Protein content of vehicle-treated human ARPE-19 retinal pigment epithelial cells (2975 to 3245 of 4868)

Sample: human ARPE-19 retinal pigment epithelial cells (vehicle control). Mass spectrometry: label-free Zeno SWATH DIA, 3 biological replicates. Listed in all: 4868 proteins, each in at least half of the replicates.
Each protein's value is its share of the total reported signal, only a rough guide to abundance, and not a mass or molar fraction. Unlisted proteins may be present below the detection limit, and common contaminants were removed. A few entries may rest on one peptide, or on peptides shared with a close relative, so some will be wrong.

RMDN3: 26 ppm; DBR1: 26 ppm; PDXP: 26 ppm; PNPT1: 26 ppm; IKBKG: 25 ppm; ZC3HAV1L: 25 ppm; TOR1A: 25 ppm; WDR46: 25 ppm; CLGN: 25 ppm; ACADS: 25 ppm; HTRA2: 25 ppm; PLCD3: 25 ppm; NUP188: 25 ppm; CSTF3: 25 ppm; IDH3B: 25 ppm; SRP19: 25 ppm; LIG3: 25 ppm; MBD2: 25 ppm; AKAP8L: 25 ppm; WDR74: 25 ppm; PPIE: 25 ppm; ASMTL: 25 ppm; NDUFB1: 25 ppm.
CBL: 25 ppm; CRNKL1: 25 ppm; CAV2: 25 ppm; GOLGA3: 25 ppm; SPRYD4: 25 ppm; NCOA5: 25 ppm; SARS2: 25 ppm; NOLC1: 25 ppm; NAA35: 25 ppm; THG1L: 25 ppm; AGAP3: 25 ppm; PRKCI: 25 ppm; MRPL4: 25 ppm; UBE2A: 25 ppm; MRPL43: 25 ppm; TXNL4A: 25 ppm; THOC1: 25 ppm; MKI67: 25 ppm; PAK4: 25 ppm; PWP1: 25 ppm; COPS7A: 25 ppm; DHX30: 25 ppm; CDKN2AIP: 25 ppm.
PRKACA: 25 ppm; FOCAD: 25 ppm; MET: 25 ppm; MRI1: 25 ppm; FAP: 25 ppm; APP: 25 ppm; UCK1: 25 ppm; DMD: 25 ppm; GTPBP1: 25 ppm; PGM2L1: 25 ppm; SMYD5: 25 ppm; TRIP13: 25 ppm; NAV1: 25 ppm; ATXN2: 25 ppm; MTMR2: 25 ppm; ACTR10: 25 ppm; ATP6V1F: 25 ppm; RPS6KA1: 25 ppm; PDS5A: 24 ppm; CRAT: 24 ppm; SPRYD7: 24 ppm; PITHD1: 24 ppm; RNF181: 24 ppm.
TRIM56: 24 ppm; CNPY4: 24 ppm; MRPL20: 24 ppm; ZNF638: 24 ppm; CHMP2B: 24 ppm; COMMD3: 24 ppm; CRYZL1: 24 ppm; CETN2: 24 ppm; MRPS24: 24 ppm; RABL6: 24 ppm; NELFB: 24 ppm; PPP4R1: 24 ppm; HACD2: 24 ppm; PXMP2: 24 ppm; MICAL3: 24 ppm; SORBS2: 24 ppm; PPP4C: 24 ppm; SPATS2L: 24 ppm; EIPR1: 24 ppm; PWP2: 24 ppm; TLE3: 24 ppm; MRPL3: 24 ppm; FMC1: 24 ppm.
BNIP3: 24 ppm; VPS26B: 24 ppm; CAVIN2: 24 ppm; CD55: 24 ppm; PPIG: 24 ppm; GAK: 24 ppm; RAB4A: 24 ppm; FAF1: 24 ppm; ARHGEF2: 24 ppm; QPCTL: 24 ppm; MOB2: 24 ppm; SYNE2: 24 ppm; IMP4: 24 ppm; TMX2: 24 ppm; DNAJC16: 24 ppm; ACYP1: 24 ppm; SEH1L: 24 ppm; MAGI1: 24 ppm; SRR: 24 ppm; RNF114: 24 ppm; BCL2L13: 24 ppm; NT5C: 24 ppm; USP15: 24 ppm.
DCTPP1: 24 ppm; CERS2: 24 ppm; GLMN: 24 ppm; PDK1: 23 ppm; SACS: 23 ppm; DBT: 23 ppm; B2M: 23 ppm; PPWD1: 23 ppm; MRPL47: 23 ppm; SDF2L1: 23 ppm; SEL1L: 23 ppm; NUFIP2: 23 ppm; PKP4: 23 ppm; MRPS25: 23 ppm; ACBD5: 23 ppm; CMAS: 23 ppm; RCN2: 23 ppm; PDCL3: 23 ppm; UTP15: 23 ppm; UBXN7: 23 ppm; CLPTM1L: 23 ppm; PIGS: 23 ppm; MRPL1: 23 ppm.
RPAP3: 23 ppm; BABAM2: 23 ppm; PPM1F: 23 ppm; HACL1: 23 ppm; LUC7L3: 23 ppm; NFKBIE: 23 ppm; ALKBH5: 23 ppm; ANLN: 23 ppm; PAPOLA: 23 ppm; VPS33A: 23 ppm; MAL2: 23 ppm; EXOSC1: 23 ppm; PDK2: 23 ppm; QRICH1: 23 ppm; CNOT2: 23 ppm; C8orf82: 23 ppm; QSOX1: 23 ppm; VPS26C: 23 ppm; VPS35L: 23 ppm; PDZD11: 23 ppm; GALNS: 23 ppm; HECTD1: 23 ppm; SLC4A1AP: 23 ppm.
SPTLC2: 23 ppm; YTHDC1: 23 ppm; DCXR: 23 ppm; TACC2: 23 ppm; CPT1A: 23 ppm; MPHOSPH6: 23 ppm; RASA1: 23 ppm; XRN1: 23 ppm; MRPL18: 23 ppm; FBXO7: 23 ppm; KIAA0319L: 23 ppm; CLDND1: 23 ppm; MAP2K6: 23 ppm; PPOX: 23 ppm; PPM1B: 23 ppm; CBS: 23 ppm; ARFIP2: 23 ppm; SMARCD3: 23 ppm; PYCR3: 23 ppm; ZNF326: 23 ppm; OGFR: 23 ppm; GABPA: 22 ppm; GIT2: 22 ppm.
FKBP15: 22 ppm; THOC2: 22 ppm; ARVCF: 22 ppm; WWTR1: 22 ppm; NIFK: 22 ppm; ELAC2: 22 ppm; ENDOD1: 22 ppm; MRPL57: 22 ppm; FBXL18: 22 ppm; APOO: 22 ppm; GOSR2: 22 ppm; MGMT: 22 ppm; SGSH: 22 ppm; YME1L1: 22 ppm; HSPA1L: 22 ppm; POGLUT1: 22 ppm; DENND4C: 22 ppm; MICAL1: 22 ppm; CIAO1: 22 ppm; CHAMP1: 22 ppm; MAP4K5: 22 ppm; ZC3H7A: 22 ppm; BCKDHA: 22 ppm.
VPS51: 22 ppm; MRPS16: 22 ppm; LRSAM1: 22 ppm; CPSF1: 22 ppm; ISCA2: 22 ppm; UBE2G1: 22 ppm; LARP4B: 22 ppm; CST3: 22 ppm; TRADD: 22 ppm; MRPS5: 22 ppm; MCCC2: 22 ppm; GPAA1: 22 ppm; RTF1: 22 ppm; AGTRAP: 22 ppm; ABCC4: 22 ppm; VPS18: 22 ppm; RUFY3: 22 ppm; CD99: 22 ppm; UBE2R2: 22 ppm; DDX50: 22 ppm; ZW10: 22 ppm; TBC1D2B: 22 ppm; ARL2BP: 22 ppm.
VPS16: 22 ppm; RBBP5: 22 ppm; NOC4L: 22 ppm; PPP4R3A: 22 ppm; CTTNBP2NL: 22 ppm; ATP11C: 22 ppm; XRCC1: 22 ppm; AP1G2: 22 ppm; TTC27: 22 ppm; MRPL22: 22 ppm; STARD3NL: 22 ppm; TRAPPC12: 22 ppm; FKBP14: 22 ppm; P3H4: 22 ppm; LPCAT3: 22 ppm; KEAP1: 22 ppm; ANTXR1: 22 ppm; BNIP3L: 22 ppm; THOC3: 22 ppm; FKBP5: 22 ppm; PCYT1B: 22 ppm; ZNF706: 22 ppm; COMMD5: 22 ppm.
TMEM106B: 22 ppm; LACTB2: 22 ppm; HNMT: 22 ppm; SRSF12: 22 ppm; CHRAC1: 22 ppm; SMN1: 22 ppm; TUBGCP2: 22 ppm; USP11: 22 ppm; ZC3H11A: 22 ppm; GSK3A: 22 ppm; GUK1: 22 ppm; EXOC6B: 21 ppm; SLC25A20: 21 ppm; TMEM97: 21 ppm; CDC123: 21 ppm; CEBPZ: 21 ppm; PCF11: 21 ppm; BRD4: 21 ppm.